**Proteome of extensor digitorum longus muscle from sedentary wild-type male mice (1 to 285 of 5130)**

The extensor digitorum longus (EDL) is a fast-twitch hindlimb muscle made up mainly of glycolytic type II fibres. Whole EDL muscles came from eight-month-old sedentary wild-type male mice. They served as controls in a study of an Orai1 gain-of-function knock-in (G100S) that models tubular aggregate myopathy, a disease caused by excessive store-operated calcium entry.

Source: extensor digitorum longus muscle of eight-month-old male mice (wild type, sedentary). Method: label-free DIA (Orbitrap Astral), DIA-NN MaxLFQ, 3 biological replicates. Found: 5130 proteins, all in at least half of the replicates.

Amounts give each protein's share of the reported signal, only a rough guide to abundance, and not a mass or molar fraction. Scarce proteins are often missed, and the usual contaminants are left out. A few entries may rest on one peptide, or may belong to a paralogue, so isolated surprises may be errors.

Myh4 (Myosin-4): 12%; Acta1 (Actin, alpha skeletal muscle): 6.7%; Myh8/Myh4/Myh1 (Myosin-8): 3.1%; Atp2a1 (Sarcoplasmic/endoplasmic reticulum calcium ATPase 1): 2.9%; Pvalb (Parvalbumin alpha): 2.8%; Mybpc2 (Myosin-binding protein C, fast-type): 2.2%; Myl11 (Myosin regulatory light chain 11): 2.1%; Myh7b/Myh3/Myh8/… (Myosin-7B): 2.1%; Myh3/Myh8/Myh6/… (Myosin-3): 2%; Ckm (Creatine kinase M-type): 1.9%.
Gapdh (Glyceraldehyde-3-phosphate dehydrogenase): 1.9%; Tpm1/Tpm2 (Tropomyosin alpha-1 chain): 1.5%; Atp2a2/Atp2a1 (Sarcoplasmic/endoplasmic reticulum calcium ATPase 2): 1.5%; Myh6/Myh4/Myh7 (Myosin-6): 1.2%; Aldoa (Fructose-bisphosphate aldolase A): 1%; Myl1 (Myosin light chain 1/3, skeletal muscle isoform): 0.99%; Tnni2 (Troponin I, fast skeletal muscle): 0.81%; Eno3 (Beta-enolase): 0.77%; Tnnt3 (Troponin T, fast skeletal muscle): 0.73%; Pygb/Pygl/Pygm (Glycogen phosphorylase, brain form): 0.68%.
Tpm2 (Tropomyosin beta chain): 0.67%; Actn3 (Alpha-actinin-3): 0.61%; Hba (Hemoglobin subunit alpha): 0.58%; Ldha (L-lactate dehydrogenase A chain): 0.58%; Pygm (Glycogen phosphorylase, muscle form): 0.57%; Col1a1 (Collagen alpha-1(I) chain): 0.56%; Slc25a4/Slc25a5/Slc25a31 (ADP/ATP translocase 1): 0.53%; Pgam2 (Phosphoglycerate mutase 2): 0.52%; Pkm (Pyruvate kinase PKM): 0.51%; Col1a2 (Collagen alpha-2(I) chain): 0.51%.
Hbb-b1/Hbb-b2 (Hemoglobin subunit beta-1): 0.49%; Tpm3/Tpm1 (Tropomyosin alpha-3 chain): 0.48%; Atp2a3/Atp2a1 (Sarcoplasmic/endoplasmic reticulum calcium ATPase 3): 0.47%; Alb (Albumin): 0.46%; Tpi1 (Triosephosphate isomerase): 0.41%; Mdh2 (Malate dehydrogenase, mitochondrial): 0.4%; Atp5f1a (ATP synthase F(1) complex subunit alpha, mitochondrial): 0.39%; Casq1 (Calsequestrin-1): 0.39%; Mybpc1 (Myosin-binding protein C, slow-type): 0.39%; Myh1 (Myosin-1): 0.38%.
Atp5f1b (ATP synthase F(1) complex catalytic subunit beta, mitochondrial): 0.36%; Hbb-bs (Beta-globin): 0.35%; Ttn (Titin): 0.33%; Fhl1 (Four and a half LIM domains protein 1): 0.33%; H2bc7/H2bc9/H2bc21/… (Histone H2B type 1-F/J/L): 0.32%; Neb (Nebulin): 0.31%; Ak1 (Adenylate kinase isoenzyme 1): 0.3%; Pfkm (ATP-dependent 6-phosphofructokinase, muscle type): 0.28%; H4c1 (Histone H4): 0.27%; Eef1a1/Eef1a2 (Elongation factor 1-alpha 1): 0.26%.
Pgm1 (Phosphoglucomutase-1): 0.26%; Actn1/Actn2 (Alpha-actinin-1): 0.26%; Ckmt2 (Creatine kinase S-type, mitochondrial): 0.26%; Fabp3 (Fatty acid-binding protein, heart): 0.25%; Aco2 (Aconitate hydratase, mitochondrial): 0.25%; Actn2 (Alpha-actinin-2): 0.25%; Myoz1 (Myozenin-1): 0.22%; Mdh1 (Malate dehydrogenase, cytoplasmic): 0.22%; Pgk1 (Phosphoglycerate kinase 1): 0.22%; Ldb3 (LIM domain-binding protein 3): 0.21%.
Mb (Myoglobin): 0.21%; Sepsecs (O-phosphoseryl-tRNA(Sec) selenium transferase): 0.2%; Myom2 (Myomesin 2): 0.2%; Pgk2/Pgk1 (Phosphoglycerate kinase 2): 0.2%; Got2 (Aspartate aminotransferase, mitochondrial): 0.19%; Myom1 (Myomesin-1): 0.19%; Srl (Sarcalumenin): 0.19%; Nme1/Nme2 (Nucleoside diphosphate kinase A): 0.18%; Dcn (Decorin): 0.18%; Gpi (Glucose-6-phosphate isomerase): 0.18%.
Fmod (Fibromodulin): 0.17%; Cs (Citrate synthase, mitochondrial): 0.17%; Got1 (Aspartate aminotransferase, cytoplasmic): 0.17%; Fbn1/Fbn2 (Fibrillin-1): 0.16%; H3-5/H3c1/H3c2/… (Histone H3.3C): 0.16%; Slc25a3 (Solute carrier family 25 member 3): 0.16%; Slc25a12 (Electrogenic aspartate/glutamate antiporter SLC25A12, mitochondrial): 0.15%; Sfn/Ywhag/Ywhae/… (14-3-3 protein sigma): 0.15%; Apobec2 (C->U-editing enzyme APOBEC-2): 0.15%; Pygl/Pygm (Glycogen phosphorylase, liver form): 0.15%.
Ndufa4 (Cytochrome c oxidase subunit NDUFA4): 0.15%; Park7 (Parkinson disease protein 7 homolog): 0.15%; Cox6c (Cytochrome c oxidase subunit 6C): 0.15%; Dld (Dihydrolipoyl dehydrogenase, mitochondrial): 0.14%; Lama2 (Laminin subunit alpha-2): 0.14%; Cyc1 (Cytochrome c1, heme protein, mitochondrial): 0.14%; Tnnc2 (Troponin C, skeletal muscle): 0.14%; Gpd1 (Glycerol-3-phosphate dehydrogenase [NAD(+)], cytoplasmic): 0.14%; Cox4i1 (Cytochrome c oxidase subunit 4 isoform 1, mitochondrial): 0.14%; Suclg1 (Succinate--CoA ligase [ADP/GDP-forming] subunit alpha, mitochondrial): 0.14%.
Pdha1 (Pyruvate dehydrogenase E1 component subunit alpha, somatic form, mitochondrial): 0.14%; Myot (Myotilin): 0.13%; Pdlim5 (PDZ and LIM domain protein 5): 0.13%; Ugp2 (UTP--glucose-1-phosphate uridylyltransferase): 0.13%; Vdac1 (Non-selective voltage-gated ion channel VDAC1): 0.13%; Uqcrfs1 (Cytochrome b-c1 complex subunit Rieske, mitochondrial): 0.13%; Myh2 (Myosin-2): 0.13%; Atp5f1c (ATP synthase F(1) complex subunit gamma, mitochondrial): 0.13%; Dlst (Dihydrolipoyllysine-residue succinyltransferase component of 2-oxoglutarate dehydrogenase complex, mitochondrial): 0.13%; Acadl (Long-chain specific acyl-CoA dehydrogenase, mitochondrial): 0.12%.
Atp5po (ATP synthase peripheral stalk subunit OSCP, mitochondrial): 0.12%; Sod1 (Superoxide dismutase [Cu-Zn]): 0.12%; Des (Desmin): 0.12%; Idh2 (Isocitrate dehydrogenase [NADP], mitochondrial): 0.12%; Akr1b1 (Aldo-keto reductase family 1 member B1): 0.12%; Cox6b1 (Cytochrome c oxidase subunit 6B1): 0.12%; Idh3a (Isocitrate dehydrogenase [NAD] subunit alpha, mitochondrial): 0.12%; Dlat (Dihydrolipoyllysine-residue acetyltransferase component of pyruvate dehydrogenase complex, mitochondrial): 0.11%; Tmem38a (Trimeric intracellular cation channel type A): 0.11%; Pdhb (Pyruvate dehydrogenase E1 component subunit beta, mitochondrial): 0.11%.
Rps27a (Ubiquitin-ribosomal protein eS31 fusion protein): 0.11%; Uqcrc1 (Cytochrome b-c1 complex subunit 1, mitochondrial): 0.11%; Flnc (Filamin-C): 0.11%; Ca3 (Carbonic anhydrase 3): 0.11%; Smyd1 (Histone-lysine N-methyltransferase Smyd1): 0.1%; Lgals1 (Galectin-1): 0.1%; Uqcrc2 (Cytochrome b-c1 complex subunit 2, mitochondrial): 0.1%; Atp5pb (ATP synthase peripheral stalk subunit b, mitochondrial): 0.1%; Atp5me (ATP synthase F(0) complex subunit e, mitochondrial): 0.1%; Atp5mf (ATP synthase F(0) complex subunit f, mitochondrial): 0.099%.
Idh3g (Isocitrate dehydrogenase [NAD] subunit gamma 1, mitochondrial): 0.099%; Ryr1/Ryr2 (Ryanodine receptor 1): 0.096%; Agl (4-alpha-glucanotransferase): 0.094%; Serpina1b/Serpina1c/Serpina1d (Alpha-1-antitrypsin 1-2): 0.094%; Prph/Vim/Des (Peripherin): 0.093%; Ywhag (14-3-3 protein gamma): 0.092%; Hspa8 (Heat shock cognate 71 kDa protein): 0.091%; Rtn2 (Reticulon-2): 0.089%; Atp5pd (ATP synthase peripheral stalk subunit d, mitochondrial): 0.088%; Atp5f1d (ATP synthase F(1) complex subunit delta, mitochondrial): 0.087%.
Pebp1 (Phosphatidylethanolamine-binding protein 1): 0.087%; Sucla2 (Succinate--CoA ligase [ADP-forming] subunit beta, mitochondrial): 0.087%; Eno1/Eno2/Eno3 (Alpha-enolase): 0.086%; Uqcrb (Cytochrome b-c1 complex subunit 7): 0.086%; Vdac2 (Non-selective voltage-gated ion channel VDAC2): 0.085%; Hadha (Trifunctional enzyme subunit alpha, mitochondrial): 0.085%; Tuba3a/Tuba4a/Tuba8 (Tubulin alpha-3 chain): 0.085%; Hadhb (Trifunctional enzyme subunit beta, mitochondrial): 0.083%; Anxa6 (Annexin A6): 0.083%; Ndufs1 (NADH-ubiquinone oxidoreductase 75 kDa subunit, mitochondrial): 0.083%.
Sypl2 (Synaptophysin-like protein 2): 0.082%; Hspa2/Hspa8 (Heat shock-related 70 kDa protein 2): 0.081%; Ndrg2 (Protein NDRG2): 0.081%; Cycs (Cytochrome c, somatic): 0.081%; Klhl41 (Kelch-like protein 41): 0.08%; Cpt1b (Carnitine O-palmitoyltransferase 1, muscle isoform): 0.08%; Ahnak (AHNAK nucleoprotein (desmoyokin)): 0.08%; Adss1 (Adenylosuccinate synthetase isozyme 1): 0.079%; Ampd1 (AMP deaminase 1): 0.078%; Hhatl (Protein-cysteine N-palmitoyltransferase HHAT-like protein): 0.078%.
Nipsnap2 (Protein NipSnap homolog 2): 0.077%; Eef1a2 (Elongation factor 1-alpha 2): 0.076%; Obscn (Obscurin): 0.076%; Ywhae (14-3-3 protein epsilon): 0.076%; Trdn (Triadin): 0.075%; Glo1 (Lactoylglutathione lyase): 0.075%; Hspa1l/Hspa2/Hspa1b/… (Heat shock 70 kDa protein 1-like): 0.075%; H1-4 (Histone H1.4): 0.074%; Ogdh (2-oxoglutarate dehydrogenase complex component E1): 0.073%; Sar1b (Small COPII coat GTPase SAR1B): 0.073%.
Sod2 (Superoxide dismutase [Mn], mitochondrial): 0.072%; Ndufc2 (NADH dehydrogenase [ubiquinone] 1 subunit C2): 0.072%; Tubb4b/Tubb4a (Tubulin beta-4B chain): 0.072%; Ampd3/Ampd1 (AMP deaminase 3): 0.072%; Fkbp1a (Peptidyl-prolyl cis-trans isomerase FKBP1A): 0.072%; Etfb (Electron transfer flavoprotein subunit beta): 0.071%; Etfa (Electron transfer flavoprotein subunit alpha, mitochondrial): 0.071%; Pfkl/Pfkm/Pfkp (ATP-dependent 6-phosphofructokinase, liver type): 0.071%; Sdha (Succinate dehydrogenase [ubiquinone] flavoprotein subunit, mitochondrial): 0.071%; Rhoc/Rhoa (Rho-related GTP-binding protein RhoC): 0.071%.
Fh (Fumarate hydratase, mitochondrial): 0.071%; Ndufa13 (NADH dehydrogenase [ubiquinone] 1 alpha subcomplex subunit 13): 0.07%; Pdlim7 (PDZ and LIM domain protein 7): 0.069%; Idh3b (Isocitrate dehydrogenase): 0.069%; Acaa2 (3-ketoacyl-CoA thiolase, mitochondrial): 0.067%; Atp1a3/Atp1a2/Atp1a1/… (Sodium/potassium-transporting ATPase subunit alpha-3): 0.066%; Ndufv1 (NADH dehydrogenase [ubiquinone] flavoprotein 1, mitochondrial): 0.066%; Capzb (F-actin-capping protein subunit beta): 0.066%; Mpc2 (Mitochondrial pyruvate carrier 2): 0.066%; Slc25a11 (Mitochondrial 2-oxoglutarate/malate carrier protein): 0.066%.
Acat1 (Acetyl-CoA acetyltransferase, mitochondrial): 0.066%; Cfl2 (Cofilin-2): 0.065%; Eif5a (Eukaryotic translation initiation factor 5A-1): 0.065%; Prdx1 (Peroxiredoxin-1): 0.065%; Prdx4/Prdx1 (Peroxiredoxin-4): 0.064%; Hint1 (Adenosine 5'-monophosphoramidase HINT1): 0.064%; Vdac3 (Non-selective voltage-gated ion channel VDAC3): 0.064%; Eef2 (Elongation factor 2): 0.063%; Prdx3 (Thioredoxin-dependent peroxide reductase, mitochondrial): 0.062%; Trim72 (Tripartite motif-containing protein 72): 0.062%.
Hsp90ab1 (Heat shock protein HSP 90-beta): 0.061%; Gyg1 (Glycogenin-1): 0.061%; Nme2 (Nucleoside diphosphate kinase B): 0.061%; Tf (Serotransferrin): 0.061%; Padi2 (Protein-arginine deiminase type-2): 0.06%; Atp5mj (ATP synthase F(0) complex subunit j, mitochondrial): 0.059%; Dhrs4 (Dehydrogenase/reductase SDR family member 4): 0.059%; Fitm1 (Fat storage-inducing transmembrane protein 1): 0.059%; Ckap4 (Cytoskeleton-associated protein 4): 0.059%; Gatd3 (Glutamine amidotransferase-like class 1 domain-containing protein 3, mitochondrial): 0.058%.
Cox5b (Cytochrome c oxidase subunit 5B, mitochondrial): 0.058%; Cand1 (Cullin-associated NEDD8-dissociated protein 1): 0.058%; Ppia (Peptidyl-prolyl cis-trans isomerase A): 0.057%; Uqcr10 (Cytochrome b-c1 complex subunit 9): 0.057%; Ckmt1/Ckmt2 (Creatine kinase U-type, mitochondrial): 0.057%; Ndufs2 (NADH dehydrogenase [ubiquinone] iron-sulfur protein 2, mitochondrial): 0.056%; Acadvl (Very long-chain specific acyl-CoA dehydrogenase, mitochondrial): 0.056%; H1-2/H1-3 (Histone H1.2): 0.055%; Sdhb (Succinate dehydrogenase [ubiquinone] iron-sulfur subunit, mitochondrial): 0.055%; Ndufv2 (NADH dehydrogenase [ubiquinone] flavoprotein 2, mitochondrial): 0.054%.
Synpo2 (Synaptopodin-2): 0.053%; Gstm1 (Glutathione S-transferase Mu 1): 0.053%; Plec (Plectin): 0.053%; Mtco2 (Cytochrome c oxidase subunit 2): 0.053%; Cox5a (Cytochrome c oxidase subunit 5A, mitochondrial): 0.053%; Cryab (Alpha-crystallin B chain): 0.053%; Aldh6a1 (Methylmalonate-semialdehyde/malonate-semialdehyde dehydrogenase [acylating], mitochondrial): 0.052%; Acadm (Medium-chain specific acyl-CoA dehydrogenase, mitochondrial): 0.052%; Col6a1 (Collagen alpha-1(VI) chain): 0.052%; Etfdh (Electron transfer flavoprotein-ubiquinone oxidoreductase, mitochondrial): 0.052%.
Lum (Lumican): 0.052%; Cisd1 (CDGSH iron-sulfur domain-containing protein 1): 0.052%; Hsp90aa1/Hsp90ab1 (Heat shock protein HSP 90-alpha): 0.051%; Ryr3/Ryr1 (Ryanodine receptor 3): 0.051%; Fth1 (Ferritin heavy chain): 0.051%; H1-0 (Histone H1.0): 0.051%; Gstm2 (Glutathione S-transferase Mu 2): 0.051%; Ndufs3 (NADH dehydrogenase [ubiquinone] iron-sulfur protein 3, mitochondrial): 0.05%; Ndufa8 (NADH dehydrogenase [ubiquinone] 1 alpha subcomplex subunit 8): 0.05%; Actb/Actg1 (Actin, cytoplasmic 1): 0.05%.
Fabp4 (Fatty acid-binding protein, adipocyte): 0.05%; Mpz (Myelin protein P0): 0.05%; Ndufs6 (NADH dehydrogenase [ubiquinone] iron-sulfur protein 6, mitochondrial): 0.049%; Ndufb6 (NADH dehydrogenase [ubiquinone] 1 beta subcomplex subunit 6): 0.049%; Prelp (Prolargin): 0.049%; Ndufb9 (NADH dehydrogenase [ubiquinone] 1 beta subcomplex subunit 9): 0.049%; Crat (Carnitine O-acetyltransferase): 0.049%; Tmod4 (Tropomodulin-4): 0.049%; Capza2 (F-actin-capping protein subunit alpha-2): 0.048%; Hspa5 (Endoplasmic reticulum chaperone BiP): 0.048%.
Acta2/Actg2 (Actin, aortic smooth muscle): 0.048%; Mtnd1 (NADH-ubiquinone oxidoreductase chain 1): 0.047%; Col6a3 (Collagen, type VI, alpha 3): 0.047%; Ndufa10 (NADH dehydrogenase [ubiquinone] 1 alpha subcomplex subunit 10, mitochondrial): 0.047%; Eci1 (Enoyl-CoA delta isomerase 1, mitochondrial): 0.046%; Prdx5 (Peroxiredoxin-5, mitochondrial): 0.046%; Cmbl (Carboxymethylenebutenolidase homolog): 0.046%; Phkb (Phosphorylase b kinase regulatory subunit beta): 0.045%; Tufm (Elongation factor Tu, mitochondrial): 0.045%; Ndufa9 (NADH dehydrogenase [ubiquinone] 1 alpha subcomplex subunit 9, mitochondrial): 0.044%.
Ndufb4 (NADH dehydrogenase [ubiquinone] 1 beta subcomplex subunit 4): 0.044%; Ndufa6 (NADH dehydrogenase [ubiquinone] 1 alpha subcomplex subunit 6): 0.044%; Ndufb3 (NADH dehydrogenase [ubiquinone] 1 beta subcomplex subunit 3): 0.044%; Ldhb (L-lactate dehydrogenase B chain): 0.044%; Uqcrq (Cytochrome b-c1 complex subunit 8): 0.044%; Ttr (Transthyretin): 0.044%; Acsl1 (Long-chain-fatty-acid--CoA ligase 1): 0.043%; Ube2v1/Ube2v2 (Ubiquitin-conjugating enzyme E2 variant 1): 0.043%; Atp1b1 (Sodium/potassium-transporting ATPase subunit beta-1): 0.043%; Hspd1 (60 kDa heat shock protein, mitochondrial): 0.043%.
Ndufa3 (NADH dehydrogenase [ubiquinone] 1 alpha subcomplex subunit 3): 0.043%; Rpl7a (Large ribosomal subunit protein eL8): 0.043%; Dnajc24 (DnaJ homolog subfamily C member 24): 0.043%; Flnb/Flnc (Filamin-B): 0.043%; Vcp (Transitional endoplasmic reticulum ATPase): 0.043%; Hspb1 (Heat shock protein beta-1): 0.043%; Sdhd (Succinate dehydrogenase [ubiquinone] cytochrome b small subunit, mitochondrial): 0.043%; Cacnb1 (Voltage-dependent L-type calcium channel subunit beta-1): 0.043%; Lmna (Prelamin-A/C): 0.042%; Atp5f1e (ATP synthase F(1) complex subunit epsilon, mitochondrial): 0.042%.
Ube2n (Ubiquitin-conjugating enzyme E2 N): 0.042%; Gys1 (Glycogen [starch] synthase, muscle): 0.041%; Apoa1 (Apolipoprotein A-I): 0.041%; Mtco1 (Cytochrome c oxidase subunit 1): 0.041%; Apoo (MICOS complex subunit Mic26): 0.04%; Gstp1 (Glutathione S-transferase P 1): 0.04%; Hspe1 (10 kDa heat shock protein, mitochondrial): 0.04%; Acyp2 (Acylphosphatase-2): 0.04%; Vapb (Vesicle-associated membrane protein-associated protein B): 0.04%; Macrod1 (ADP-ribose glycohydrolase MACROD1): 0.04%.
Ndufa2 (NADH dehydrogenase [ubiquinone] 1 alpha subcomplex subunit 2): 0.04%; Acads (Short-chain specific acyl-CoA dehydrogenase, mitochondrial): 0.04%; Rps6 (Small ribosomal subunit protein eS6): 0.04%; Phb1 (Prohibitin 1): 0.04%; Mpc1 (Mitochondrial pyruvate carrier 1): 0.039%.

Fast-fibre proteins lead the list: myosin-4 (type IIb heavy chain), parvalbumin, the fast SERCA pump Atp2a1, fast troponins and alpha-actinin-3, along with glycolytic enzymes such as GAPDH, aldolase A, beta-enolase and muscle glycogen phosphorylase. Haemoglobin and albumin come from blood retained in the tissue, and type I collagen from the connective tissue sheath. Several myosin heavy chain entries are peptide groups that span multiple isoforms, so their gene assignment is ambiguous.